== Streptomyces coelicolor UDP-N-acetylmuramoyl-L-alanyl-D-glutamate--2,6-diaminopimelate ligase (murE) ==

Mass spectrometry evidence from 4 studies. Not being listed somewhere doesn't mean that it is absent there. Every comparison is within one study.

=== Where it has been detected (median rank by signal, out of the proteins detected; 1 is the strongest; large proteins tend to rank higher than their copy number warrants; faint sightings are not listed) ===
cultured cells: rank 650 of 1900 (4 studies, 460 to 860)

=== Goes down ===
Streptomyces coelicolor colonies grown on SFM agar; strain 2H1A vs wild type: 1.5x (n=3)
Streptomyces coelicolor colonies grown on SFM agar; strain 2H1I vs wild type: 1.9x (n=3)
Streptomyces coelicolor colonies grown on SFM agar; strain 8H1B vs wild type: 1.5x (n=3)
Streptomyces coelicolor colonies grown on SFM agar; strain 9H1A vs wild type: 2.2x (n=3)